mt:ND5 (NADH-ubiquinone oxidoreductase chain 5), Drosophila melanogaster [P18932]

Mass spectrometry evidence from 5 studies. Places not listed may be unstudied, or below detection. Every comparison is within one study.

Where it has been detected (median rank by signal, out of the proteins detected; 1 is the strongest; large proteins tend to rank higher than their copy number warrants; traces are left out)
head — rank 1600 of 5100 (2 studies, 1300 to 2000)
testis — rank 3000 of 5700 (1 study)

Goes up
whole third instar Drosophila melanogaster larvae; heterozygous tim14 mutation vs mtDNA mutator alone: 1.6× (n=4)

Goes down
fat body of third instar Drosophila melanogaster larvae; POLγ exonuclease-deficient mtDNA mutator vs tamas wild-type control: 1.5× (n=4)
dissected guts of adult female Drosophila melanogaster; P. entomophila infection (16 h) vs uninfected: 1.6× (n=5)
whole third instar Drosophila melanogaster larvae; POLγ exonuclease-deficient mtDNA mutator vs tamas wild-type control: 2.2× (n=4)